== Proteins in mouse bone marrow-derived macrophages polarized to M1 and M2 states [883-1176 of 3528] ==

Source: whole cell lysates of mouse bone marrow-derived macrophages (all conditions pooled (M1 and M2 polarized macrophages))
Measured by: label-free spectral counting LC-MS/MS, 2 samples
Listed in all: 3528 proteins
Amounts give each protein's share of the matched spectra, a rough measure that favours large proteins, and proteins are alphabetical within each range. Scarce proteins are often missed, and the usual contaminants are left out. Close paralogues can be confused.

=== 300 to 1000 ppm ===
Acads – Short-chain specific acyl-CoA dehydrogenase, mitochondrial
Aldh1l1 – Cytosolic 10-formyltetrahydrofolate dehydrogenase
Calu – Calumenin
Eif3g – Eukaryotic translation initiation factor 3 subunit G
Etf1 – Eukaryotic peptide chain release factor subunit 1
Glod4 – Glyoxalase domain-containing protein 4
Hnrnpll – Heterogeneous nuclear ribonucleoprotein L-like
Ipo7 – Importin-7
Manba – Beta-mannosidase
Mapk14 – Mitogen-activated protein kinase 14
Nop58 – Nucleolar protein 58
Nsfl1c – NSFL1 cofactor p47
Plaa – Phospholipase A-2-activating protein
Plbd2 – Putative phospholipase B-like 2
Rab6a – Ras-related protein Rab-6A
Rbm39 – RNA-binding protein 39
Ripk1 – Receptor-interacting serine/threonine-protein kinase 1
Rps16 – Small ribosomal subunit protein uS9
RTRAF – RNA transcription, translation and transport factor protein
Smc2 – Structural maintenance of chromosomes protein 2
Smc3 – Structural maintenance of chromosomes protein 3
Tap2 – Antigen peptide transporter 2
Was – Actin nucleation-promoting factor WAS
Xrn2 – 5'-3' exoribonuclease 2

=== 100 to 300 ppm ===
Aacs – Acetoacetyl-CoA synthetase
Abcf1 – ATP-binding cassette sub-family F member 1
Acot7 – Cytosolic acyl coenzyme A thioester hydrolase
Acsl5 – Long-chain-fatty-acid--CoA ligase 5
Adgre1 – Adhesion G protein-coupled receptor E1
Adk – Adenosine kinase
Adprh – ADP-ribosylhydrolase ARH1
Adss1 – Adenylosuccinate synthetase isozyme 1
Agps – Alkyldihydroxyacetonephosphate synthase, peroxisomal
Aldh18a1 – Delta-1-pyrroline-5-carboxylate synthase
Anp32a – Acidic leucine-rich nuclear phosphoprotein 32 family member A
Apbb1ip – Amyloid beta A4 precursor protein-binding family B member 1-interacting protein
Api5 – Apoptosis inhibitor 5
Asl – Argininosuccinate lyase
Atox1 – Copper transport protein ATOX1
Atp1b3 – Sodium/potassium-transporting ATPase subunit beta-3
Atp5pf – ATP synthase peripheral stalk subunit F6, mitochondrial
Atxn2l – Ataxin-2-like protein
Banf1 – Barrier-to-autointegration factor
Bcat2 – Branched-chain-amino-acid aminotransferase, mitochondrial
Bin2 – Bridging integrator 2
Btf3 – Transcription factor BTF3
Bub3 – Mitotic checkpoint protein BUB3
Bzw1 – eIF5-mimic protein 2
C1qbp – Complement component 1 Q subcomponent-binding protein, mitochondrial
Cab39 – Calcium-binding protein 39
Cbl – E3 ubiquitin-protein ligase CBL
Cblb – E3 ubiquitin-protein ligase CBL-B
Cbr1 – Carbonyl reductase [NADPH] 1
Cbx3 – Chromobox protein homolog 3
Ccar2 – Cell cycle and apoptosis regulator protein 2
Cd2ap – CD2-associated protein
Cd40 – Tumor necrosis factor receptor superfamily member 5
Cd68 – Macrosialin
Chordc1 – Cysteine and histidine-rich domain-containing protein 1
Clint1 – Clathrin interactor 1
Clta – Clathrin light chain A
Cope – Coatomer subunit epsilon
Cops2 – COP9 signalosome complex subunit 2
Cox4i1 – Cytochrome c oxidase subunit 4 isoform 1, mitochondrial
Cox5a – Cytochrome c oxidase subunit 5A, mitochondrial
Cpne1 – Copine-1
Crk – Adapter molecule crk
Cryl1 – Lambda-crystallin homolog
Csrp1 – Cysteine and glycine-rich protein 1
Ctsl – Procathepsin L
Cyb5b – Cytochrome b5 type B
Dazap1 – DAZ-associated protein 1
Dbi – Acyl-CoA-binding protein
Dcps – m7GpppX diphosphatase
Ddx6 – Probable ATP-dependent RNA helicase DDX6
Dnaja1 – DnaJ homolog subfamily A member 1
Dnaja2 – DnaJ homolog subfamily A member 2
Dnajc7 – DnaJ homolog subfamily C member 7
Dnajc8 – DnaJ homolog subfamily C member 8
Dnmt3a – DNA (cytosine-5)-methyltransferase 3A
Dnpep – Aspartyl aminopeptidase
Dpp7 – Dipeptidyl peptidase 2
Dtx3l – E3 ubiquitin-protein ligase DTX3L
Ecpas – Proteasome adapter and scaffold protein ECM29
Eef1b – Elongation factor 1-beta
Ehbp1l1 – EH domain-binding protein 1-like protein 1
Eif3f – Eukaryotic translation initiation factor 3 subunit F
Eif3j1 – Eukaryotic translation initiation factor 3 subunit J-A
Eif3k – Eukaryotic translation initiation factor 3 subunit K
Eif4e – Eukaryotic translation initiation factor 4E
Eif4h – Eukaryotic translation initiation factor 4H
Eif5 – Eukaryotic translation initiation factor 5
Eif6 – Eukaryotic translation initiation factor 6
Elavl1 – ELAV-like protein 1
Elmo2 – Engulfment and cell motility protein 2
Emc1 – ER membrane protein complex subunit 1
Epb41l1 – Band 4.1-like protein 1
Eps15 – Epidermal growth factor receptor substrate 15
Eps15l1 – Epidermal growth factor receptor substrate 15-like 1
Erh – Enhancer of rudimentary homolog
Ewsr1 – RNA-binding protein EWS
F13a1 – Coagulation factor XIII A chain
Gak – Cyclin-G-associated kinase
Gapvd1 – GTPase-activating protein and VPS9 domain-containing protein 1
Gbp3 – Guanylate-binding protein 3
Gcn1 – Stalled ribosome sensor GCN1
Git2 – ARF GTPase-activating protein GIT2
Glrx3 – Glutaredoxin-3
Gls – Glutaminase kidney isoform, mitochondrial
Gm12250 – Interferon-gamma-inducible GTPase 10
Gmfg – Glia maturation factor gamma
Gna13 – Guanine nucleotide-binding protein subunit alpha-13
Gnai3 – Guanine nucleotide-binding protein G(i) subunit alpha-3
Gnaq – Guanine nucleotide-binding protein G(q) subunit alpha
Gnb1 – Guanine nucleotide-binding protein G(I)/G(S)/G(T) subunit beta-1
Gpd2 – Glycerol-3-phosphate dehydrogenase, mitochondrial
Gripap1 – GRIP1-associated protein 1
Gsdmd – Gasdermin-D
Gsr – Glutathione reductase, mitochondrial
Gsto1 – Glutathione S-transferase omega-1
H1-1 – Histone H1.1
H1-2 – Histone H1.2
H1-5 – Histone H1.5
Hadh – Hydroxyacyl-coenzyme A dehydrogenase, mitochondrial
Hck – Tyrosine-protein kinase HCK
Hibadh – 3-hydroxyisobutyrate dehydrogenase, mitochondrial
Hmgcl – Hydroxymethylglutaryl-CoA lyase, mitochondrial
Hnrnpr – Heterogeneous nuclear ribonucleoprotein Q
Hpcal1 – Hippocalcin-like protein 1
Hs1bp3 – HCLS1-binding protein 3
Hsd17b10 – 3-hydroxyacyl-CoA dehydrogenase type-2
Hspe1 – 10 kDa heat shock protein, mitochondrial
Iars2 – Isoleucine--tRNA ligase, mitochondrial
Idh3b – Isocitrate dehydrogenase
Ifi30 – Gamma-interferon-inducible lysosomal thiol reductase
Ifit2 – Interferon-induced protein with tetratricopeptide repeats 2
Ifitm3 – Interferon-induced transmembrane protein 3
Igtp – Immunity-related GTPase family M protein 3
Ilf2 – Interleukin enhancer-binding factor 2
Ilf3 – Interleukin enhancer-binding factor 3
Inf2 – Inverted formin-2
Inppl1 – Phosphatidylinositol 3,4,5-trisphosphate 5-phosphatase 2
Isg15 – Ubiquitin-like protein ISG15
Itga5 – Integrin alpha-5
Kpna4 – Importin subunit alpha-3
Lgmn – Legumain
Lman2 – Vesicular integral-membrane protein VIP36
Lrrc47 – Leucine-rich repeat-containing protein 47
M6pr – Cation-dependent mannose-6-phosphate receptor
Mbnl1 – Muscleblind-like protein 1
Mcm2 – DNA replication licensing factor MCM2
Mcm5 – DNA replication licensing factor MCM5
Mlec – Malectin
Mocos – Molybdenum cofactor sulfurase
Mogs – Mannosyl-oligosaccharide glucosidase
Mpeg1 – Macrophage-expressed gene 1 protein
Mroh1 – Maestro heat-like repeat-containing protein family member 1
Msra – Mitochondrial peptide methionine sulfoxide reductase
Mta2 – Metastasis-associated protein MTA2
Mtch2 – Mitochondrial carrier homolog 2
Mtco2 – Cytochrome c oxidase subunit 2
Mtdh – Protein LYRIC
Mtpn – Myotrophin
Myg1 – MYG1 exonuclease
Ndufs1 – NADH-ubiquinone oxidoreductase 75 kDa subunit, mitochondrial
Nfkb1 – Nuclear factor NF-kappa-B p105 subunit
Nop56 – Nucleolar protein 56
Nploc4 – Nuclear protein localization protein 4 homolog
Nrdc – Nardilysin
Nup98 – Nuclear pore complex protein Nup98-Nup96
Oas1a – 2'-5'-oligoadenylate synthase 1A
Oasl1 – 2'-5'-oligoadenylate synthase-like protein 1
Ola1 – Obg-like ATPase 1
Osbp – Oxysterol-binding protein 1
Osbpl9 – Oxysterol-binding protein-related protein 9
Otub1 – Ubiquitin thioesterase OTUB1
Park7 – Parkinson disease protein 7 homolog
Pcyt1a – Choline-phosphate cytidylyltransferase A
Pdap1 – 28 kDa heat- and acid-stable phosphoprotein
Pgm2 – Phosphopentomutase
Pik3ap1 – Phosphoinositide 3-kinase adapter protein 1
Pkn1 – Serine/threonine-protein kinase N1
Pla2g15 – Lysosomal phospholipase A and acyltransferase
Pla2g4a – Cytosolic phospholipase A2
Plod3 – Multifunctional procollagen lysine hydroxylase and glycosyltransferase LH3
Plxna1 – Plexin-A1
Pml – Protein PML
Ppp1r12a – Protein phosphatase 1 regulatory subunit 12A
Ppp5c – Serine/threonine-protein phosphatase 5
Ppt1 – Palmitoyl-protein thioesterase 1
Prkaca – cAMP-dependent protein kinase catalytic subunit alpha
Prmt1 – Protein arginine N-methyltransferase 1
Prpf31 – U4/U6 small nuclear ribonucleoprotein Prp31
Prps1 – Ribose-phosphate pyrophosphokinase 1
Psma3 – Proteasome subunit alpha type-3
Psmb7 – Proteasome subunit beta type-7
Psmb8 – Proteasome subunit beta type-8
Psmd14 – 26S proteasome non-ATPase regulatory subunit 14
Psmd8 – 26S proteasome non-ATPase regulatory subunit 8
Psme3 – Proteasome activator complex subunit 3
Ptbp3 – Polypyrimidine tract-binding protein 3
Ptpn1 – Tyrosine-protein phosphatase non-receptor type 1
Ptpre – Receptor-type tyrosine-protein phosphatase epsilon
Pyhin1 – Pyrin and HIN domain-containing protein 1
Rab10 – Ras-related protein Rab-10
Rab18 – Ras-related protein Rab-18
Rab1b – Ras-related protein Rab-1B
Rab21 – Ras-related protein Rab-21
Rab31 – Ras-related protein Rab-31
Rangap1 – Ran GTPase-activating protein 1
Rap2c – Ras-related protein Rap-2c
Rbbp7 – Histone-binding protein RBBP7
Rbm14 – RNA-binding protein 14
Rbm25 – RNA-binding protein 25
Rbm3 – RNA-binding protein 3
Rbpj – Recombining binding protein suppressor of hairless
Rcc1 – Regulator of chromosome condensation
Renbp – N-acylglucosamine 2-epimerase
Rftn1 – Raftlin
Ripk3 – Receptor-interacting serine/threonine-protein kinase 3
Rpl10a – Large ribosomal subunit protein uL1
Rpl13a – Large ribosomal subunit protein uL13
Rpl23 – Large ribosomal subunit protein uL14
Rpl26 – Large ribosomal subunit protein uL24
Rpl27 – Large ribosomal subunit protein eL27
Rpl32 – Large ribosomal subunit protein eL32
Rpl38 – Large ribosomal subunit protein eL38
Rps19 – Small ribosomal subunit protein eS19
Rps20 – Small ribosomal subunit protein uS10
Rps21 – Small ribosomal subunit protein eS21
Rps24 – Small ribosomal subunit protein eS24
Rrm1 – Ribonucleoside-diphosphate reductase large subunit
Rsu1 – Ras suppressor protein 1
S100a11 – Protein S100-A11
Sacm1l – Phosphatidylinositol-3-phosphatase SAC1
Scp2 – Sterol carrier protein 2
Sdf2l1 – Stromal cell-derived factor 2-like protein 1
Sdhb – Succinate dehydrogenase [ubiquinone] iron-sulfur subunit, mitochondrial
Sec22b – Vesicle-trafficking protein SEC22b
Sec23a – Protein transport protein Sec23A
Septin9 – Septin-9
Sfxn1 – Sideroflexin-1
Sfxn3 – Sideroflexin-3
Sh3bgrl3 – SH3 domain-binding glutamic acid-rich-like protein 3
Sh3gl1 – Endophilin-A2
Sh3glb1 – Endophilin-B1
Sh3kbp1 – SH3 domain-containing kinase-binding protein 1
Skap2 – Src kinase-associated phosphoprotein 2
Slc25a4 – ADP/ATP translocase 1
Slfn5 – Schlafen family member 5
Smarca4 – SWI/SNF-related matrix-associated actin-dependent regulator of chromatin subfamily A member 4
Snrnp70 – U1 small nuclear ribonucleoprotein 70 kDa
Snrpe – Small nuclear ribonucleoprotein E
Snx8 – Sorting nexin-8
Snx9 – Sorting nexin-9
Sod2 – Superoxide dismutase [Mn], mitochondrial
Sqor – Sulfide:quinone oxidoreductase, mitochondrial
Srgap2 – SLIT-ROBO Rho GTPase-activating protein 2
Sri – Sorcin
Srm – Spermidine synthase
Srrt – Serrate RNA effector molecule homolog
Ssr4 – Translocon-associated protein subunit delta
Ssrp1 – FACT complex subunit SSRP1
Stx12 – Syntaxin-12
Sucla2 – Succinate--CoA ligase [ADP-forming] subunit beta, mitochondrial
Suclg1 – Succinate--CoA ligase [ADP/GDP-forming] subunit alpha, mitochondrial
Sun2 – SUN domain-containing protein 2
Swap70 – Switch-associated protein 70
Tcea1 – Transcription elongation factor A protein 1
Tcof1 – Treacle protein
Tecr – Very-long-chain enoyl-CoA reductase
Tgtp1 – T-cell-specific guanine nucleotide triphosphate-binding protein 1
Top1 – DNA topoisomerase 1
Tra2b – Transformer-2 protein homolog beta
Trappc8 – Trafficking protein particle complex 8
Tubb6 – Tubulin beta-6 chain
Txndc17 – Thioredoxin domain-containing protein 17
Txnl1 – Thioredoxin-like protein 1
Ube2l3 – Ubiquitin-conjugating enzyme E2 L3
Ube2n – Ubiquitin-conjugating enzyme E2 N
Ube2v1 – Ubiquitin-conjugating enzyme E2 variant 1
Uchl5 – Ubiquitin carboxyl-terminal hydrolase isozyme L5
Uso1 – General vesicular transport factor p115
Usp15 – Ubiquitin carboxyl-terminal hydrolase 15
Usp7 – Ubiquitin carboxyl-terminal hydrolase 7
Vac14 – Protein VAC14 homolog
Vapb – Vesicle-associated membrane protein-associated protein B
Vps18 – Vacuolar protein sorting-associated protein 18 homolog
Vps29 – Vacuolar protein sorting-associated protein 29
Washc4 – WASH complex subunit 4
Wdfy4 – WD repeat- and FYVE domain-containing protein 4
Wdr26 – WD repeat-containing protein 26
Wnk1 – Serine/threonine-protein kinase WNK1
Zc3hav1 – Zinc finger CCCH-type antiviral protein 1